## Proteome of cultured wild-type mouse CD8 T cells after 8 days of activation and expansion (rows 1–173 of 6593)

CD8 T cells were isolated from mice, activated and expanded in culture for 8 days, and whole-cell lysates were analysed by label-free data-independent mass spectrometry. These wild-type cells are the reference for a study of the histone methyltransferase DOT1L, which methylates lysine 79 of histone H3, in mature cytotoxic T cell identity.

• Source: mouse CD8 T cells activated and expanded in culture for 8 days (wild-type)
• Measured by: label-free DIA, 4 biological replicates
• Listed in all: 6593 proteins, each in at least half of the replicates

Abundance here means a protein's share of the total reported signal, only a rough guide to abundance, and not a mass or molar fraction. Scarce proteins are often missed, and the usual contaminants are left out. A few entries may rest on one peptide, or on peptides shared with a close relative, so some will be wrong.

{"rank": 1, "gene": "H2ax/H2ac21", "accession": "P27661", "protein_name": "Histone H2AX", "share (%)": 7.7}
{"rank": 2, "gene": "H4c1", "accession": "P62806", "protein_name": "Histone H4", "share (%)": 6.9}
{"rank": 3, "gene": "H2bc14/H2bc3/H2bc18", "accession": "P10854", "protein_name": "Histone H2B type 1-M", "share (%)": 6.6}
{"rank": 4, "gene": "H3-5/H3c1/H3c2/…", "accession": "P02301", "protein_name": "Histone H3.3C", "share (%)": 5.5}
{"rank": 5, "gene": "Actb/Actg1/Acta1", "accession": "P60710", "protein_name": "Actin, cytoplasmic 1", "share (%)": 4.5}
{"rank": 6, "gene": "Eef1a1/Eef1a2", "accession": "P10126", "protein_name": "Elongation factor 1-alpha 1", "share (%)": 1.3}
{"rank": 7, "gene": "H1-2/H1-3", "accession": "P15864", "protein_name": "Histone H1.2", "share (%)": 1.3}
{"rank": 8, "gene": "Gapdh", "accession": "P16858", "protein_name": "Glyceraldehyde-3-phosphate dehydrogenase", "share (%)": 1.2}
{"rank": 9, "gene": "Tuba4a/Tuba1c/Tuba8", "accession": "P68368", "protein_name": "Tubulin alpha-4A chain", "share (%)": 0.7}
{"rank": 10, "gene": "Ppia", "accession": "P17742", "protein_name": "Peptidyl-prolyl cis-trans isomerase A", "share (%)": 0.69}
{"rank": 11, "gene": "Rps27a/Uba52", "accession": "P62983", "protein_name": "Ubiquitin-ribosomal protein eS31 fusion protein", "share (%)": 0.64}
{"rank": 12, "gene": "Eno1", "accession": "P17182", "protein_name": "Alpha-enolase", "share (%)": 0.56}
{"rank": 13, "gene": "Pkm", "accession": "P52480", "protein_name": "Pyruvate kinase PKM", "share (%)": 0.51}
{"rank": 14, "gene": "Tubb1/Tubb4b/Tubb5/…", "accession": "A2AQ07", "protein_name": "Tubulin beta-1 chain", "share (%)": 0.5}
{"rank": 15, "gene": "Ldha", "accession": "P06151", "protein_name": "L-lactate dehydrogenase A chain", "share (%)": 0.5}
{"rank": 16, "gene": "Tubb5/Tubb2a/Tubb2b/…", "accession": "P99024", "protein_name": "Tubulin beta-5 chain", "share (%)": 0.48}
{"rank": 17, "gene": "Nme1/Nme2", "accession": "P15532", "protein_name": "Nucleoside diphosphate kinase A", "share (%)": 0.47}
{"rank": 18, "gene": "H2ac4/H2ac6/H2ac7/…", "accession": "C0HKE1", "protein_name": "Histone H2A type 1-B", "share (%)": 0.47}
{"rank": 19, "gene": "H1-5", "accession": "P43276", "protein_name": "Histone H1.5", "share (%)": 0.46}
{"rank": 20, "gene": "H1-4", "accession": "P43274", "protein_name": "Histone H1.4", "share (%)": 0.45}
{"rank": 21, "gene": "Vim", "accession": "P20152", "protein_name": "Vimentin", "share (%)": 0.41}
{"rank": 22, "gene": "Hspa8", "accession": "P63017", "protein_name": "Heat shock cognate 71 kDa protein", "share (%)": 0.4}
{"rank": 23, "gene": "Hsp90aa1/Hsp90ab1", "accession": "P07901", "protein_name": "Heat shock protein HSP 90-alpha", "share (%)": 0.39}
{"rank": 24, "gene": "Lcp1", "accession": "Q61233", "protein_name": "Plastin-2", "share (%)": 0.36}
{"rank": 25, "gene": "Coro1a", "accession": "O89053", "protein_name": "Coronin-1A", "share (%)": 0.35}
{"rank": 26, "gene": "Hnrnpa2b1", "accession": "O88569", "protein_name": "Heterogeneous nuclear ribonucleoproteins A2/B1", "share (%)": 0.35}
{"rank": 27, "gene": "Ywhaz", "accession": "P63101", "protein_name": "14-3-3 protein zeta/delta", "share (%)": 0.34}
{"rank": 28, "gene": "Hsp90ab1", "accession": "P11499", "protein_name": "Heat shock protein HSP 90-beta", "share (%)": 0.34}
{"rank": 29, "gene": "Slc25a4/Slc25a5", "accession": "P48962", "protein_name": "ADP/ATP translocase 1", "share (%)": 0.34}
{"rank": 30, "gene": "Lgals1", "accession": "P16045", "protein_name": "Galectin-1", "share (%)": 0.32}
{"rank": 31, "gene": "Sfn/Ywhag/Ywhae/…", "accession": "O70456", "protein_name": "14-3-3 protein sigma", "share (%)": 0.32}
{"rank": 32, "gene": "Gzmb", "accession": "P04187", "protein_name": "Granzyme B(G,H)", "share (%)": 0.31}
{"rank": 33, "gene": "Tuba1c", "accession": "P68373", "protein_name": "Tubulin alpha-1C chain", "share (%)": 0.3}
{"rank": 34, "gene": "Pfn1", "accession": "P62962", "protein_name": "Profilin-1", "share (%)": 0.3}
{"rank": 35, "gene": "Mif", "accession": "P34884", "protein_name": "Macrophage migration inhibitory factor", "share (%)": 0.28}
{"rank": 36, "gene": "Hmgb2", "accession": "P30681", "protein_name": "High mobility group protein B2", "share (%)": 0.25}
{"rank": 37, "gene": "Cfl1/Dstn", "accession": "P18760", "protein_name": "Cofilin-1", "share (%)": 0.25}
{"rank": 38, "gene": "Prdx1", "accession": "P35700", "protein_name": "Peroxiredoxin-1", "share (%)": 0.24}
{"rank": 39, "gene": "Rpl6", "accession": "P47911", "protein_name": "Large ribosomal subunit protein eL6", "share (%)": 0.23}
{"rank": 40, "gene": "Tubb4b/Tubb5", "accession": "P68372", "protein_name": "Tubulin beta-4B chain", "share (%)": 0.23}
{"rank": 41, "gene": "Thy1", "accession": "P01831", "protein_name": "Thy-1 membrane glycoprotein", "share (%)": 0.23}
{"rank": 42, "gene": "Hnrnpu", "accession": "Q8VEK3", "protein_name": "Heterogeneous nuclear ribonucleoprotein U", "share (%)": 0.23}
{"rank": 43, "gene": "Rac1/Rac2", "accession": "P63001", "protein_name": "Ras-related C3 botulinum toxin substrate 1", "share (%)": 0.23}
{"rank": 44, "gene": "S100a6", "accession": "P14069", "protein_name": "Protein S100-A6", "share (%)": 0.22}
{"rank": 45, "gene": "Eif4a2/Eif4a1", "accession": "P10630", "protein_name": "Eukaryotic initiation factor 4A-II", "share (%)": 0.21}
{"rank": 46, "gene": "Arhgdia", "accession": "Q99PT1", "protein_name": "Rho GDP-dissociation inhibitor 1", "share (%)": 0.21}
{"rank": 47, "gene": "Calm1/Calm2/Calm3", "accession": "P0DP26", "protein_name": "Calmodulin-1", "share (%)": 0.21}
{"rank": 48, "gene": "Rpl27a", "accession": "P14115", "protein_name": "Large ribosomal subunit protein uL15", "share (%)": 0.21}
{"rank": 49, "gene": "Pdia3", "accession": "P27773", "protein_name": "Protein disulfide-isomerase A3", "share (%)": 0.21}
{"rank": 50, "gene": "Atp5f1a", "accession": "Q03265", "protein_name": "ATP synthase F(1) complex subunit alpha, mitochondrial", "share (%)": 0.21}
{"rank": 51, "gene": "Npm1", "accession": "Q61937", "protein_name": "Nucleophosmin", "share (%)": 0.2}
{"rank": 52, "gene": "Eef2", "accession": "P58252", "protein_name": "Elongation factor 2", "share (%)": 0.2}
{"rank": 53, "gene": "Aldoa", "accession": "P05064", "protein_name": "Fructose-bisphosphate aldolase A", "share (%)": 0.2}
{"rank": 54, "gene": "Bcap29", "accession": "Q61334", "protein_name": "B-cell receptor-associated protein 29", "share (%)": 0.2}
{"rank": 55, "gene": "Atp5f1b", "accession": "P56480", "protein_name": "ATP synthase F(1) complex catalytic subunit beta, mitochondrial", "share (%)": 0.19}
{"rank": 56, "gene": "Ywhag/Ywhaq/Ywhah/…", "accession": "P61982", "protein_name": "14-3-3 protein gamma", "share (%)": 0.19}
{"rank": 57, "gene": "Macroh2a1", "accession": "Q9QZQ8", "protein_name": "Core histone macro-H2A.1", "share (%)": 0.19}
{"rank": 58, "gene": "Rps9", "accession": "Q6ZWN5", "protein_name": "Small ribosomal subunit protein uS4", "share (%)": 0.18}
{"rank": 59, "gene": "Eftud2/Eef2", "accession": "O08810", "protein_name": "116 kDa U5 small nuclear ribonucleoprotein component", "share (%)": 0.18}
{"rank": 60, "gene": "Tpm3/Tpm1", "accession": "P21107", "protein_name": "Tropomyosin alpha-3 chain", "share (%)": 0.17}
{"rank": 61, "gene": "Clic1", "accession": "Q9Z1Q5", "protein_name": "Chloride intracellular channel protein 1", "share (%)": 0.17}
{"rank": 62, "gene": "Nefh/Vim/Des", "accession": "P19246", "protein_name": "Neurofilament heavy polypeptide", "share (%)": 0.17}
{"rank": 63, "gene": "Rpl18", "accession": "P35980", "protein_name": "Large ribosomal subunit protein eL18", "share (%)": 0.17}
{"rank": 64, "gene": "Rpl12", "accession": "P35979", "protein_name": "Large ribosomal subunit protein uL11", "share (%)": 0.17}
{"rank": 65, "gene": "Rps13", "accession": "P62301", "protein_name": "Small ribosomal subunit protein uS15", "share (%)": 0.17}
{"rank": 66, "gene": "Rps4x", "accession": "P62702", "protein_name": "Small ribosomal subunit protein eS4", "share (%)": 0.16}
{"rank": 67, "gene": "Tkt", "accession": "P40142", "protein_name": "Transketolase", "share (%)": 0.16}
{"rank": 68, "gene": "Rps26", "accession": "P62855", "protein_name": "Small ribosomal subunit protein eS26", "share (%)": 0.16}
{"rank": 69, "gene": "H2ac20", "accession": "Q64523", "protein_name": "Histone H2A type 2-C", "share (%)": 0.16}
{"rank": 70, "gene": "Rac2", "accession": "Q05144", "protein_name": "Ras-related C3 botulinum toxin substrate 2", "share (%)": 0.16}
{"rank": 71, "gene": "Hspd1", "accession": "P63038", "protein_name": "60 kDa heat shock protein, mitochondrial", "share (%)": 0.16}
{"rank": 72, "gene": "H2az1/H2az2", "accession": "P0C0S6", "protein_name": "Histone H2A.Z", "share (%)": 0.15}
{"rank": 73, "gene": "Rps6", "accession": "P62754", "protein_name": "Small ribosomal subunit protein eS6", "share (%)": 0.15}
{"rank": 74, "gene": "Ezr/Msn/Rdx", "accession": "P26040", "protein_name": "Ezrin", "share (%)": 0.15}
{"rank": 75, "gene": "Hspa2/Hspa8", "accession": "P17156", "protein_name": "Heat shock-related 70 kDa protein 2", "share (%)": 0.15}
{"rank": 76, "gene": "Rps18", "accession": "P62270", "protein_name": "Small ribosomal subunit protein uS13", "share (%)": 0.15}
{"rank": 77, "gene": "Hnrnpa3", "accession": "Q8BG05", "protein_name": "Heterogeneous nuclear ribonucleoprotein A3", "share (%)": 0.14}
{"rank": 78, "gene": "Pcna", "accession": "P17918", "protein_name": "Proliferating cell nuclear antigen", "share (%)": 0.14}
{"rank": 79, "gene": "Gimap4", "accession": "Q99JY3", "protein_name": "GTPase IMAP family member 4", "share (%)": 0.14}
{"rank": 80, "gene": "Txn", "accession": "P10639", "protein_name": "Thioredoxin", "share (%)": 0.14}
{"rank": 81, "gene": "Myh9", "accession": "Q8VDD5", "protein_name": "Myosin-9", "share (%)": 0.14}
{"rank": 82, "gene": "Tmsb4x/Tmsb10", "accession": "P20065", "protein_name": "Thymosin beta-4", "share (%)": 0.14}
{"rank": 83, "gene": "Pgk2/Pgk1", "accession": "P09041", "protein_name": "Phosphoglycerate kinase 2", "share (%)": 0.14}
{"rank": 84, "gene": "Rpl35a", "accession": "O55142", "protein_name": "Large ribosomal subunit protein eL33", "share (%)": 0.14}
{"rank": 85, "gene": "Ncl", "accession": "P09405", "protein_name": "Nucleolin", "share (%)": 0.14}
{"rank": 86, "gene": "Rpsa", "accession": "P14206", "protein_name": "Small ribosomal subunit protein uS2", "share (%)": 0.14}
{"rank": 87, "gene": "Rps15a", "accession": "P62245", "protein_name": "Small ribosomal subunit protein uS8", "share (%)": 0.14}
{"rank": 88, "gene": "Rpl31", "accession": "P62900", "protein_name": "Large ribosomal subunit protein eL31", "share (%)": 0.13}
{"rank": 89, "gene": "Tagln2", "accession": "Q9WVA4", "protein_name": "Transgelin-2", "share (%)": 0.13}
{"rank": 90, "gene": "Myl6", "accession": "Q60605", "protein_name": "Myosin light polypeptide 6", "share (%)": 0.13}
{"rank": 91, "gene": "Rpl7a", "accession": "P12970", "protein_name": "Large ribosomal subunit protein eL8", "share (%)": 0.13}
{"rank": 92, "gene": "Psma1", "accession": "Q9R1P4", "protein_name": "Proteasome subunit alpha type-1", "share (%)": 0.13}
{"rank": 93, "gene": "Rpl10a", "accession": "P53026", "protein_name": "Large ribosomal subunit protein uL1", "share (%)": 0.13}
{"rank": 94, "gene": "Rpl27", "accession": "P61358", "protein_name": "Large ribosomal subunit protein eL27", "share (%)": 0.13}
{"rank": 95, "gene": "Rpl7", "accession": "P14148", "protein_name": "Large ribosomal subunit protein uL30", "share (%)": 0.12}
{"rank": 96, "gene": "Anxa11", "accession": "P97384", "protein_name": "Annexin A11", "share (%)": 0.12}
{"rank": 97, "gene": "Prdx4/Prdx1", "accession": "O08807", "protein_name": "Peroxiredoxin-4", "share (%)": 0.12}
{"rank": 98, "gene": "Sod1", "accession": "P08228", "protein_name": "Superoxide dismutase [Cu-Zn]", "share (%)": 0.12}
{"rank": 99, "gene": "Rpl26", "accession": "P61255", "protein_name": "Large ribosomal subunit protein uL24", "share (%)": 0.12}
{"rank": 100, "gene": "Rplp2", "accession": "P99027", "protein_name": "Large ribosomal subunit protein P2", "share (%)": 0.12}
{"rank": 101, "gene": "Hspe1", "accession": "Q64433", "protein_name": "10 kDa heat shock protein, mitochondrial", "share (%)": 0.12}
{"rank": 102, "gene": "Hsp90b1/Hsp90ab1", "accession": "P08113", "protein_name": "Endoplasmin", "share (%)": 0.12}
{"rank": 103, "gene": "Rpl13a", "accession": "P19253", "protein_name": "Large ribosomal subunit protein uL13", "share (%)": 0.12}
{"rank": 104, "gene": "Rpl14", "accession": "Q9CR57", "protein_name": "Large ribosomal subunit protein eL14", "share (%)": 0.12}
{"rank": 105, "gene": "Ran", "accession": "P62827", "protein_name": "GTP-binding nuclear protein Ran", "share (%)": 0.12}
{"rank": 106, "gene": "Gna13", "accession": "P27601", "protein_name": "Guanine nucleotide-binding protein subunit alpha-13", "share (%)": 0.12}
{"rank": 107, "gene": "Rps2", "accession": "P25444", "protein_name": "Small ribosomal subunit protein uS5", "share (%)": 0.12}
{"rank": 108, "gene": "Ptma", "accession": "P26350", "protein_name": "Prothymosin alpha", "share (%)": 0.12}
{"rank": 109, "gene": "Hspa5", "accession": "P20029", "protein_name": "Endoplasmic reticulum chaperone BiP", "share (%)": 0.12}
{"rank": 110, "gene": "Anxa6", "accession": "P14824", "protein_name": "Annexin A6", "share (%)": 0.11}
{"rank": 111, "gene": "Hnrnpd", "accession": "Q60668", "protein_name": "Heterogeneous nuclear ribonucleoprotein D0", "share (%)": 0.11}
{"rank": 112, "gene": "Pgk1", "accession": "P09411", "protein_name": "Phosphoglycerate kinase 1", "share (%)": 0.11}
{"rank": 113, "gene": "Rpl15", "accession": "Q9CZM2", "protein_name": "Large ribosomal subunit protein eL15", "share (%)": 0.11}
{"rank": 114, "gene": "Eif5a", "accession": "P63242", "protein_name": "Eukaryotic translation initiation factor 5A-1", "share (%)": 0.11}
{"rank": 115, "gene": "Rpl22", "accession": "P67984", "protein_name": "Large ribosomal subunit protein eL22", "share (%)": 0.11}
{"rank": 116, "gene": "Rpl8", "accession": "P62918", "protein_name": "Large ribosomal subunit protein uL2", "share (%)": 0.11}
{"rank": 117, "gene": "H2-D1", "accession": "P01899", "protein_name": "H-2 class I histocompatibility antigen, D-B alpha chain", "share (%)": 0.11}
{"rank": 118, "gene": "Rpl11", "accession": "Q9CXW4", "protein_name": "Large ribosomal subunit protein uL5", "share (%)": 0.11}
{"rank": 119, "gene": "Rpl29", "accession": "P47915", "protein_name": "Large ribosomal subunit protein eL29", "share (%)": 0.11}
{"rank": 120, "gene": "Rps3", "accession": "P62908", "protein_name": "Small ribosomal subunit protein uS3", "share (%)": 0.11}
{"rank": 121, "gene": "Rap1a/Rap1b", "accession": "P62835", "protein_name": "Ras-related protein Rap-1A", "share (%)": 0.11}
{"rank": 122, "gene": "Rpl23a", "accession": "P62751", "protein_name": "Large ribosomal subunit protein uL23", "share (%)": 0.11}
{"rank": 123, "gene": "Hspa1l/Hspa2/Hspa5/…", "accession": "P16627", "protein_name": "Heat shock 70 kDa protein 1-like", "share (%)": 0.11}
{"rank": 124, "gene": "Rack1", "accession": "P68040", "protein_name": "Small ribosomal subunit protein RACK1", "share (%)": 0.11}
{"rank": 125, "gene": "Rpl3", "accession": "P27659", "protein_name": "Large ribosomal subunit protein uL3", "share (%)": 0.11}
{"rank": 126, "gene": "Slc25a5", "accession": "P51881", "protein_name": "ADP/ATP translocase 2", "share (%)": 0.11}
{"rank": 127, "gene": "Arpc4", "accession": "P59999", "protein_name": "Actin-related protein 2/3 complex subunit 4", "share (%)": 0.11}
{"rank": 128, "gene": "Mdh1", "accession": "P14152", "protein_name": "Malate dehydrogenase, cytoplasmic", "share (%)": 0.11}
{"rank": 129, "gene": "Rps25", "accession": "P62852", "protein_name": "Small ribosomal subunit protein eS25", "share (%)": 0.11}
{"rank": 130, "gene": "H1-1", "accession": "P43275", "protein_name": "Histone H1.1", "share (%)": 0.11}
{"rank": 131, "gene": "Rpl23", "accession": "P62830", "protein_name": "Large ribosomal subunit protein uL14", "share (%)": 0.11}
{"rank": 132, "gene": "Hint1", "accession": "P70349", "protein_name": "Adenosine 5'-monophosphoramidase HINT1", "share (%)": 0.1}
{"rank": 133, "gene": "Rps7", "accession": "P62082", "protein_name": "Small ribosomal subunit protein eS7", "share (%)": 0.1}
{"rank": 134, "gene": "Rps14", "accession": "P62264", "protein_name": "Small ribosomal subunit protein uS11", "share (%)": 0.1}
{"rank": 135, "gene": "Rab8a/Rab10/Rab8b/…", "accession": "P55258", "protein_name": "Ras-related protein Rab-8A", "share (%)": 0.1}
{"rank": 136, "gene": "Rpl24", "accession": "Q8BP67", "protein_name": "Large ribosomal subunit protein eL24", "share (%)": 0.1}
{"rank": 137, "gene": "Cct8", "accession": "P42932", "protein_name": "T-complex protein 1 subunit theta", "share (%)": 0.1}
{"rank": 138, "gene": "Lmnb1", "accession": "P14733", "protein_name": "Lamin-B1", "share (%)": 0.099}
{"rank": 139, "gene": "Rps11", "accession": "P62281", "protein_name": "Small ribosomal subunit protein uS17", "share (%)": 0.099}
{"rank": 140, "gene": "Eif4a1", "accession": "P60843", "protein_name": "Eukaryotic initiation factor 4A-I", "share (%)": 0.098}
{"rank": 141, "gene": "Sfpq/Nono", "accession": "Q8VIJ6", "protein_name": "Splicing factor, proline- and glutamine-rich", "share (%)": 0.098}
{"rank": 142, "gene": "Rpl30", "accession": "P62889", "protein_name": "Large ribosomal subunit protein eL30", "share (%)": 0.098}
{"rank": 143, "gene": "Sh3bgrl3", "accession": "Q91VW3", "protein_name": "SH3 domain-binding glutamic acid-rich-like protein 3", "share (%)": 0.097}
{"rank": 144, "gene": "Arpc3", "accession": "Q9JM76", "protein_name": "Actin-related protein 2/3 complex subunit 3", "share (%)": 0.097}
{"rank": 145, "gene": "Ddx17/Ddx5", "accession": "Q501J6", "protein_name": "Probable ATP-dependent RNA helicase DDX17", "share (%)": 0.096}
{"rank": 146, "gene": "Pls1/Lcp1", "accession": "Q3V0K9", "protein_name": "Plastin-1", "share (%)": 0.096}
{"rank": 147, "gene": "Hmgb1", "accession": "P63158", "protein_name": "High mobility group protein B1", "share (%)": 0.096}
{"rank": 148, "gene": "Hnrnpk", "accession": "P61979", "protein_name": "Heterogeneous nuclear ribonucleoprotein K", "share (%)": 0.096}
{"rank": 149, "gene": "Srsf2", "accession": "Q62093", "protein_name": "Serine/arginine-rich splicing factor 2", "share (%)": 0.096}
{"rank": 150, "gene": "Mdh2", "accession": "P08249", "protein_name": "Malate dehydrogenase, mitochondrial", "share (%)": 0.095}
{"rank": 151, "gene": "Rpl4", "accession": "Q9D8E6", "protein_name": "Large ribosomal subunit protein uL4", "share (%)": 0.093}
{"rank": 152, "gene": "Rpl13", "accession": "P47963", "protein_name": "Large ribosomal subunit protein eL13", "share (%)": 0.093}
{"rank": 153, "gene": "Set", "accession": "Q9EQU5", "protein_name": "Protein SET", "share (%)": 0.091}
{"rank": 154, "gene": "Rhoc/Rhoa", "accession": "Q62159", "protein_name": "Rho-related GTP-binding protein RhoC", "share (%)": 0.091}
{"rank": 155, "gene": "Ppib", "accession": "P24369", "protein_name": "Peptidyl-prolyl cis-trans isomerase B", "share (%)": 0.09}
{"rank": 156, "gene": "Ptprc", "accession": "P06800", "protein_name": "Receptor-type tyrosine-protein phosphatase C", "share (%)": 0.089}
{"rank": 157, "gene": "Ddx39a/Ddx39b", "accession": "Q8VDW0", "protein_name": "ATP-dependent RNA helicase DDX39A", "share (%)": 0.089}
{"rank": 158, "gene": "Hnrnpab", "accession": "Q99020", "protein_name": "Heterogeneous nuclear ribonucleoprotein A/B", "share (%)": 0.089}
{"rank": 159, "gene": "Hnrnpf", "accession": "Q9Z2X1", "protein_name": "Heterogeneous nuclear ribonucleoprotein F", "share (%)": 0.089}
{"rank": 160, "gene": "H2-K1", "accession": "P01901", "protein_name": "H-2 class I histocompatibility antigen, K-B alpha chain", "share (%)": 0.088}
{"rank": 161, "gene": "Anp32a/Anp32b", "accession": "O35381", "protein_name": "Acidic leucine-rich nuclear phosphoprotein 32 family member A", "share (%)": 0.088}
{"rank": 162, "gene": "Rps8", "accession": "P62242", "protein_name": "Small ribosomal subunit protein eS8", "share (%)": 0.088}
{"rank": 163, "gene": "Srsf3", "accession": "P84104", "protein_name": "Serine/arginine-rich splicing factor 3", "share (%)": 0.087}
{"rank": 164, "gene": "H1-3", "accession": "P43277", "protein_name": "Histone H1.3", "share (%)": 0.087}
{"rank": 165, "gene": "Tpi1", "accession": "P17751", "protein_name": "Triosephosphate isomerase", "share (%)": 0.087}
{"rank": 166, "gene": "Cotl1", "accession": "Q9CQI6", "protein_name": "Coactosin-like protein", "share (%)": 0.087}
{"rank": 167, "gene": "Rpl28", "accession": "P41105", "protein_name": "Large ribosomal subunit protein eL28", "share (%)": 0.085}
{"rank": 168, "gene": "Rps3a", "accession": "P97351", "protein_name": "Small ribosomal subunit protein eS1", "share (%)": 0.084}
{"rank": 169, "gene": "Pa2g4", "accession": "P50580", "protein_name": "Proliferation-associated protein 2G4", "share (%)": 0.084}
{"rank": 170, "gene": "Crip1", "accession": "P63254", "protein_name": "Cysteine-rich protein 1", "share (%)": 0.084}
{"rank": 171, "gene": "Abcb6", "accession": "Q9DC29", "protein_name": "ATP-binding cassette sub-family B member 6", "share (%)": 0.083}
{"rank": 172, "gene": "Mtco2", "accession": "P00405", "protein_name": "Cytochrome c oxidase subunit 2", "share (%)": 0.083}
{"rank": 173, "gene": "Actr2", "accession": "P61161", "protein_name": "Actin-related protein 2", "share (%)": 0.082}

Core histones, actin, tubulins and glycolytic enzymes lead the list, as expected for proliferating lymphocytes. Lymphocyte cytoskeletal proteins such as plastin-2 and coronin-1A rank highly, and the cytotoxic effector granzyme B is among the most abundant proteins, fitting activated effector CD8 T cells.